fur, Ferric uptake regulation protein, Bacillus subtilis [P54574]

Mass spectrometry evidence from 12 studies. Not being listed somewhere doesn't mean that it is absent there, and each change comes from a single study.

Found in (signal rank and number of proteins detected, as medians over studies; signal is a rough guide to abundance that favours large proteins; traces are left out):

- spores and germinating cells; rank 450 of 1500 (1 study)
- cultured cells; rank 510 of 1600 (9 studies, middle half 380 to 660)
- pellicle biofilm; rank 940 of 2500 (1 study)
- spores; rank 830 of 1300 (1 study)

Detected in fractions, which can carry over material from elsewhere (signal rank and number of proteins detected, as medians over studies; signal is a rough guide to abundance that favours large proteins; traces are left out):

- cultured cells, soluble fraction; rank 420 of 1700 (1 study)

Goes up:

- Bacillus subtilis PY79 wild-type cells; 3% ethanol (60 min) vs untreated: 1.8-fold (n=3)
- Bacillus subtilis PY79 cells with clean deletion of rsbRA-rsbS and all other stressosome components; 3% ethanol (60 min) vs untreated, in stressosome deletion strain: 1.7-fold (n=3)